5alpha-Pregnane-3,20-dione

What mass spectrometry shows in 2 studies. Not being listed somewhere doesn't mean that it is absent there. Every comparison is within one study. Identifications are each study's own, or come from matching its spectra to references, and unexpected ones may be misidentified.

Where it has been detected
• esophagus (Homo sapiens): 1 study
• liver (Rattus norvegicus): 1 study

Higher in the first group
• early stage ESCC tumour vs normal tissue [esophageal mucosa tissue from people with or without esophageal squamous cell carcinoma]: 1.6x (n=16)